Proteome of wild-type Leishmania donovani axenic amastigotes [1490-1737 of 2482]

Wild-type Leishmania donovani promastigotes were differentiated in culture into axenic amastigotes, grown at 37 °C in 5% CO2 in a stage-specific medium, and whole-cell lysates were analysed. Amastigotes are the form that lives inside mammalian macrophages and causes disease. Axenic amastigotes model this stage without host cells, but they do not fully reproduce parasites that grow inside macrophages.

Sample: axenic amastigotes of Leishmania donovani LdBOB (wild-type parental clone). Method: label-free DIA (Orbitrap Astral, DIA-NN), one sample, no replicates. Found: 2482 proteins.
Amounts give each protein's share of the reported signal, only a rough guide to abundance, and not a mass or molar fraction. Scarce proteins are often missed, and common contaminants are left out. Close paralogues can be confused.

1490. LDBPK_330940 Dnaj chaperone-like protein; 78 ppm
1491. LDBPK_150810 non-specific serine/threonine protein kinase; 78 ppm
1492. LDBPK_366570 Homocysteine S-methyltransferase, putative; 78 ppm
1493. LDBPK_010130 Uncharacterized protein; 78 ppm
1494. LDBPK_240660 PPPDE domain-containing protein; 78 ppm
1495. LDBPK_190350 Lipoyl synthase, mitochondrial; 78 ppm
1496. CGC21_23745 Kinetoplastid kinetochore protein 4, putative; 78 ppm
1497. LDBPK_251580 Protein kinase, putative; 77 ppm
1498. LDBPK_130620 Ubiquitin-like protein; 77 ppm
1499. LDBPK_310140 Uncharacterized protein; 77 ppm
1500. CGC21_3100 Nrap family protein; 77 ppm
1501. CGC21_10850 Uncharacterized protein; 77 ppm
1502. CGC20_5810 alanine--glyoxylate transaminase; 77 ppm
1503. CGC20_7620 Protein YIPF; 77 ppm
1504. CGC20_39210 Ras family protein; 77 ppm
1505. LDBPK_321780 Integral membrane protein; 77 ppm
1506. CGC20_1130 Hypothetical_protein_conserved; 77 ppm
1507. LDBPK_060970 Oxidation resistance protein 1; 77 ppm
1508. LDBPK_211060 DUF4042 domain-containing protein; 77 ppm
1509. CGC20_14330 Archaic translocase outer mitochondrial membrane 40, putative; 77 ppm
1510. LDBPK_343750 non-specific serine/threonine protein kinase; 76 ppm
1511. CGC21_22295 Alpha/beta hydrolase family protein; 76 ppm
1512. CGC21_31030 2-oxoglutarate dehydrogenase subunit, putative; 76 ppm
1513. LDBPK_291490 Uncharacterized protein; 76 ppm
1514. LDBPK_140990 Immunodominant antigen, putative; 76 ppm
1515. LDBPK_140150 60S ribosomal protein, putative; 76 ppm
1516. LDBPK_323840 Uncharacterized protein; 76 ppm
1517. CGC21_34430 V-type proton ATPase subunit H; 76 ppm
1518. LDBPK_260660 Qc-SNARE protein, putative; 76 ppm
1519. CGC20_39375 Elongation factor Tu GTP binding domain family protein; 76 ppm
1520. CGC21_38870 Cytochrome c oxidase subunit I; 76 ppm
1521. LDBPK_311230 ubiquitinyl hydrolase 1; 76 ppm
1522. LDBPK_080930 DnaJ domain containing protein, putative; 75 ppm
1523. CGC21_32790 Nucleoporin; 75 ppm
1524. LDBPK_030870 NLI interacting factor-like phosphatase, putative; 75 ppm
1525. CGC21_25060 Carbamoyl-phosphate synthase, large subunit; 75 ppm
1526. LDBPK_367300 Elks delta-like protein; 75 ppm
1527. LDBPK_220006 Uncharacterized protein; 75 ppm
1528. LDBPK_251090 Frataxin-like protein, mitochondrial; 75 ppm
1529. LDBPK_101010 Uncharacterized protein; 75 ppm
1530. CGC20_35655 Hypothetical_protein_conserved; 75 ppm
1531. CGC20_11060 Ergosterol biosynthesis ERG4/ERG24 family protein; 74 ppm
1532. CGC20_12300 Hypothetical_protein_conserved; 74 ppm
1533. LDBPK_260980 Hypothetical_protein_conserved; 74 ppm
1534. CGC21_33410 NADH-cytochrome b5 reductase; 74 ppm
1535. CGC21_29940 NIMA/Nek Serine/threonine-protein kinase family, putative; 74 ppm
1536. CGC21_25240 Uncharacterized protein; 74 ppm
1537. LDBPK_301680 CRAL-TRIO domain-containing protein; 74 ppm
1538. LDBPK_130390 RNA helicase, putative; 73 ppm
1539. LDBPK_270300 Acyl carrier protein; 73 ppm
1540. CGC21_12000 C-5 sterol desaturase, putative; 73 ppm
1541. LDBPK_201330 Nucleosome assembly protein (NAP), putative; 73 ppm
1542. CGC21_23165 DDRGK domain containing protein, putative; 73 ppm
1543. CGC21_12925 CorA-like Mg2+ transporter family protein; 73 ppm
1544. LDBPK_290030 Ribosomal protein L3-like protein; 73 ppm
1545. CGC21_31435 Ribosome production factor 2 homolog; 73 ppm
1546. LDBPK_070350 Serine/threonine-protein phosphatase 2A activator; 73 ppm
1547. LDBPK_200140 MORN repeat family protein; 73 ppm
1548. LDBPK_170240 Uncharacterized protein; 73 ppm
1549. CGC21_37200 E2 ubiquitin-conjugating enzyme; 72 ppm
1550. LDBPK_290850 Uncharacterized protein; 72 ppm
1551. LDBPK_181120 Methyltransferase, putative; 72 ppm
1552. LDBPK_301130 Succinate dehydrogenase assembly factor 2, mitochondrial; 72 ppm
1553. CGC21_18350 Uncharacterized protein; 72 ppm
1554. CGC20_16145 peptidylprolyl isomerase; 72 ppm
1555. CGC21_29405 Cytochrome c oxidase assembly factor, putative; 72 ppm
1556. CGC21_15110 Selenide, water dikinase; 72 ppm
1557. LDBPK_354940 TPR repeat family protein; 72 ppm
1558. LDBPK_283030 Hypothetical_protein_conserved; 72 ppm
1559. LDBPK_240780 Malic enzyme; 71 ppm
1560. CGC21_17125 BAR domain family protein; 71 ppm
1561. LDBPK_323630 Uncharacterized protein; 71 ppm
1562. CGC20_32115 Protein kinase domain family protein; 71 ppm
1563. CGC21_3975 Uncharacterized protein; 71 ppm
1564. LDBPK_311730 Uncharacterized protein; 70 ppm
1565. LDBPK_111080 Palmitoyltransferase; 70 ppm
1566. LDBPK_050730 Enkurin domain-containing protein; 70 ppm
1567. CGC20_26760 Tubulin gamma chain; 70 ppm
1568. CGC20_8175 Palmitoyltransferase; 70 ppm
1569. CGC21_20165 Uncharacterized protein; 70 ppm
1570. LDBPK_230610 Uncharacterized protein; 70 ppm
1571. CGC21_2615 Uncharacterized protein; 70 ppm
1572. CGC20_16075 3' exoribonuclease family, domain 1 protein; 70 ppm
1573. CGC20_36380 Proteasome 26S non-ATPase subunit 9, putative; 69 ppm
1574. LDBPK_170560 Uncharacterized protein; 69 ppm
1575. CGC21_16575 WD domain, G-beta repeat family protein; 69 ppm
1576. LDBPK_322660 Uncharacterized protein; 69 ppm
1577. CGC20_32850 cysteine desulfurase; 69 ppm
1578. LDBPK_270570 UBA domain-containing protein; 69 ppm
1579. CGC20_24230 Hypothetical_protein_conserved; 69 ppm
1580. CGC21_20640 Cytidylyltransferase family protein; 69 ppm
1581. LDBPK_241810 Aminomethyltransferase_folate-binding_domain/Glyc ine_cleavage_T-protein_C-inal_barrel_domain_containing_prot ein_putative/Pfam:PF01571/Pfam:PF08669; 69 ppm
1582. LDBPK_311290 p-glycoprotein e; 68 ppm
1583. CGC21_19430 GDT1 family protein; 68 ppm
1584. LDBPK_310260 ATP-dependent RNA helicase, putative; 68 ppm
1585. CGC20_35535 Cilia- and flagella-associated protein 45; 68 ppm
1586. CGC21_26720 Right handed beta helix domain-containing protein; 68 ppm
1587. CGC20_33320 CAAX prenyl protease; 68 ppm
1588. CGC21_1535 GDP dissociation inhibitor family protein; 68 ppm
1589. LDBPK_100720 Uncharacterized protein; 68 ppm
1590. CGC20_18360 Aldose 1-epimerase family protein; 68 ppm
1591. CGC21_17820 Sidoreflexin; 68 ppm
1592. CGC20_27210 Vesicle transport protein; 67 ppm
1593. CGC20_13030 DNA-directed RNA polymerase-like protein; 67 ppm
1594. LDBPK_323720 Roadblock/LC7 domain containing protein, putative; 67 ppm
1595. LDBPK_120250 SAC3/GANP/THP3 conserved domain-containing protein; 67 ppm
1596. LDBPK_364960 Rab-GAP TBC domain-containing protein; 67 ppm
1597. LDBPK_180090 Glucosidase II subunit alpha; 67 ppm
1598. LDBPK_322280 Hypothetical_protein_conserved; 67 ppm
1599. LDBPK_151160 Uncharacterized protein; 67 ppm
1600. LDBPK_250080 Poly(A)-binding protein, putative; 66 ppm
1601. LDBPK_332380 RING-type domain-containing protein; 66 ppm
1602. LDBPK_170700 Acyl CoA binding protein, putative; 66 ppm
1603. LDBPK_181020 Uncharacterized protein; 66 ppm
1604. CGC21_31260 DnaJ domain family protein; 66 ppm
1605. CGC21_31315 methylmalonyl-CoA mutase; 66 ppm
1606. CGC21_11925 Tir chaperone protein (CesT) family protein; 66 ppm
1607. LDBPK_241150 PLAC8 family protein; 66 ppm
1608. CGC20_22180 Synaptobrevin family protein; 66 ppm
1609. LDBPK_251180 Knr4/Smi1-like domain-containing protein; 66 ppm
1610. CGC20_32520 ERF1 domain 1/eRF1 domain 2/eRF1 domain 3, putative; 66 ppm
1611. LDBPK_340270 Hypothetical_protein_conserved; 66 ppm
1612. CGC20_24045 Leucine Rich repeats (2 copies) family protein; 66 ppm
1613. LDBPK_190660 Plastid-encoded RNA polymerase subunit alpha; 66 ppm
1614. CGC20_20995 NAD dependent epimerase/dehydratase family protein; 65 ppm
1615. CGC21_4340 Protein SDA1; 65 ppm
1616. CGC21_13000 N-acetyltransferase subunit Nat1, putative; 65 ppm
1617. CGC21_3505 Diphosphomevalonate decarboxylase; 65 ppm
1618. CGC21_20455 Coatomer subunit epsilon; 65 ppm
1619. LDBPK_161320 Uncharacterized protein; 65 ppm
1620. CGC20_8620 Regulator of microtubule dynamics protein 1; 65 ppm
1621. CGC21_21010 26S proteasome subunit RPN7 family protein; 65 ppm
1622. CGC21_32910 GMP synthase (glutamine-hydrolyzing); 65 ppm
1623. CGC21_25875 ABC transporter transmembrane region family protein; 65 ppm
1624. LDBPK_141180 Kinesin K39, putative; 65 ppm
1625. CGC21_15785 Transcription elongation factor, putative; 65 ppm
1626. LDBPK_160710 Uncharacterized protein; 65 ppm
1627. CGC21_26710 non-specific serine/threonine protein kinase; 65 ppm
1628. CGC21_6605 Short chain dehydrogenase family protein; 65 ppm
1629. LDBPK_342580 Methyltransferase-like protein; 65 ppm
1630. LDBPK_321490 Uncharacterized protein; 64 ppm
1631. LDBPK_311390 SPRY domain-containing protein; 64 ppm
1632. LDBPK_191010 phenylalanine--tRNA ligase; 64 ppm
1633. CGC21_7565 Integral membrane protein; 64 ppm
1634. CGC21_25430 Nucleolar protein 12 (25kDa) family protein; 64 ppm
1635. CGC20_34955 glutamate-5-semialdehyde dehydrogenase; 64 ppm
1636. CGC21_10655 non-specific serine/threonine protein kinase; 64 ppm
1637. LDBPK_231910 V-type proton ATPase subunit a; 64 ppm
1638. CGC21_15930 DNAJ domain protein, putative; 64 ppm
1639. CGC20_34990 Cytoplasmic dynein 2 light intermediate chain 1; 64 ppm
1640. LDBPK_140320 Amino acid permease, putative; 64 ppm
1641. LDBPK_303170 valine--tRNA ligase; 64 ppm
1642. LDBPK_320040 C3H1-type domain-containing protein; 64 ppm
1643. LDBPK_363170 Exosome complex exonuclease RRP41A; 63 ppm
1644. LDBPK_261790 HEAT repeat-containing protein 1; 63 ppm
1645. LDBPK_271700 Protein kinase-like protein; 63 ppm
1646. LDBPK_290620 NF-X1 type zinc finger containing protein, putative; 63 ppm
1647. CGC21_14720 Vacuolar sorting protein 9 (VPS9) domain containing protein, putative; 63 ppm
1648. LDBPK_130720 Uncharacterized protein; 63 ppm
1649. CGC20_21620 Amidinotransferase family protein; 63 ppm
1650. CGC21_26570 Serine/threonine-protein phosphatase; 63 ppm
1651. LDBPK_281020 Archaic translocase outer mitochondrial membrane 46 kDa subunit; 63 ppm
1652. LDBPK_360610 Uncharacterized protein; 63 ppm
1653. CGC21_38645 Myb-like domain-containing protein; 63 ppm
1654. CGC21_3380 Uncharacterized protein; 63 ppm
1655. CGC20_38170 Mitochondrial pyruvate carrier; 63 ppm
1656. CGC20_1105 Electron transfer flavoprotein-ubiquinone oxidoreductase; 63 ppm
1657. LDBPK_341210 Uncharacterized protein; 62 ppm
1658. CGC21_26455 Protein phosphatase 2C family protein; 62 ppm
1659. LDBPK_210720 Cytosolic Fe-S cluster assembly factor NUBP1 homolog; 62 ppm
1660. CGC20_35845 Mitogen-activated protein kinase; 62 ppm
1661. CGC21_1265 glutamine--tRNA ligase; 62 ppm
1662. LDBPK_365690 Uncharacterized protein; 62 ppm
1663. LDBPK_364420 WD domain, G-beta repeat/Utp21 specific WD40 associated putative domain containing protein, putative; 62 ppm
1664. CGC21_6690 CAF1 ribonuclease family protein; 62 ppm
1665. CGC21_19230 Chromosome partition protein Smc; 62 ppm
1666. CGC21_0530 Leucine-rich repeat protein (LRRP); 62 ppm
1667. LDBPK_060680 Uncharacterized protein; 61 ppm
1668. CGC20_8690 SPFH domain / Band 7 family protein; 61 ppm
1669. LDBPK_303120 Homoserine kinase, putative; 61 ppm
1670. CGC21_0765 Adaptin N terminal region family protein; 61 ppm
1671. LDBPK_120070 Uncharacterized protein; 61 ppm
1672. LDBPK_090750 Uncharacterized protein; 61 ppm
1673. LDBPK_120400 UTP23 sensor motif region domain-containing protein; 61 ppm
1674. CGC21_20325 rRNA processing family protein; 61 ppm
1675. LDBPK_270280 NET domain-containing protein; 61 ppm
1676. CGC21_9465 Nucleolar GTP-binding protein 2; 61 ppm
1677. LDBPK_366280 Ubiquitin thioesterase OTU; 61 ppm
1678. CGC21_26910 hydroxyacylglutathione hydrolase; 61 ppm
1679. CGC21_12775 Zinc finger protein family member, putative; 61 ppm
1680. LDBPK_080850 ribonuclease Z; 61 ppm
1681. CGC21_35705 Splicing factor 3a, putative; 60 ppm
1682. LDBPK_150630 Integral membrane protein; 60 ppm
1683. CGC21_9890 Glutathione S-transferase, N-terminal domain family protein; 60 ppm
1684. CGC21_32410 Sperm-tail PG-rich repeat family protein; 60 ppm
1685. LDBPK_365150 Calponin homology (CH) domain containing protein, putative; 60 ppm
1686. LDBPK_140580 WD domain, G-beta repeat, putative; 60 ppm
1687. LDBPK_271820 Hypothetical_protein_conserved; 60 ppm
1688. LDBPK_040030 cAMP-specific phosphodiesterase, putative; 60 ppm
1689. LDBPK_200280 Midasin; 60 ppm
1690. LDBPK_252060 Uncharacterized protein; 60 ppm
1691. LDBPK_080870 Protein kinase, putative; 60 ppm
1692. LDBPK_321040 SB domain-containing protein; 60 ppm
1693. LDBPK_120410 Uncharacterized protein; 60 ppm
1694. CGC21_31400 Uncharacterized protein; 60 ppm
1695. CGC20_35710 WD domain, G-beta repeat family protein; 60 ppm
1696. CGC20_17110 26S proteasome subunit P45 family protein; 60 ppm
1697. CGC21_29430 Uncharacterized protein; 60 ppm
1698. CGC20_38575 Elongation of fatty acids protein; 59 ppm
1699. LDBPK_240910 DNA polymerase theta (Polymerase domain only), putative; 59 ppm
1700. CGC21_17945 Acidocalcisomal exopolyphosphatase, putative; 59 ppm
1701. LDBPK_291960 Hypothetical_protein_conserved; 59 ppm
1702. LDBPK_323280 ATP-binding cassette protein subfamily B, member 3, putative; 59 ppm
1703. LDBPK_364920 Integral membrane protein; 59 ppm
1704. CGC21_11755 Uncharacterized protein; 59 ppm
1705. LDBPK_262190 Uncharacterized protein; 59 ppm
1706. LDBPK_211280 Kinesin, putative; 59 ppm
1707. CGC21_24980 Uncharacterized protein; 59 ppm
1708. CGC21_0515 Endonuclease/Exonuclease/phosphatase family protein; 59 ppm
1709. LDBPK_362040 Inosine-guanosine transporter; 58 ppm
1710. LDBPK_333250 Holliday-junction resolvase-like of SPT6/SH2 domain containing protein; 58 ppm
1711. LDBPK_070930 Phosphoacetylglucosamine mutase; 58 ppm
1712. LDBPK_050610 SURP motif domain-containing protein; 58 ppm
1713. LDBPK_280040 Uncharacterized protein; 58 ppm
1714. CGC20_7305 Hypothetical_protein_conserved; 58 ppm
1715. LDBPK_282930 Putative ACR, putative; 58 ppm
1716. LDBPK_341470 Uncharacterized protein; 58 ppm
1717. LDBPK_230020 CCR4-NOT transcription complex subunit 11; 58 ppm
1718. CGC20_34215 Pumilio/PUF RNA binding protein 7, putative; 58 ppm
1719. LDBPK_260700 Uncharacterized protein; 58 ppm
1720. LDBPK_220290 MRH domain-containing protein; 58 ppm
1721. LDBPK_332770 Dynein axonemal intermediate chain 4; 58 ppm
1722. CGC21_31860 2Fe-2S iron-sulfur cluster binding domain containing protein, putative; 57 ppm
1723. CGC21_35460 Uncharacterized protein; 57 ppm
1724. LDBPK_181250 Pre-RNA processing PIH1/Nop17 family protein; 57 ppm
1725. LDBPK_301610 Transmembrane protein; 57 ppm
1726. LDBPK_352820 Uncharacterized protein; 57 ppm
1727. CGC20_32600 DNA-directed RNA polymerase II-like protein; 57 ppm
1728. LDBPK_270550 Uncharacterized protein; 57 ppm
1729. CGC20_11675 Ubiquitin carboxyl-terminal hydrolase; 57 ppm
1730. CGC21_22760 Eukaryotic initiation factor 4E family protein; 56 ppm
1731. LDBPK_333000 Cysteine peptidase, Clan CA, family C51, putative; 56 ppm
1732. CGC21_30730 Proteasome regulatory non-ATP-ase subunit 3, putative; 56 ppm
1733. CGC21_27930 Nucleoporin; 56 ppm
1734. LDBPK_170140 adenylate cyclase; 56 ppm
1735. LDBPK_200750 Uncharacterized protein; 56 ppm
1736. CGC21_30230 Quinone oxidoreductase, putative; 56 ppm
1737. LDBPK_280280 Carbonic anhydrase-like protein; 56 ppm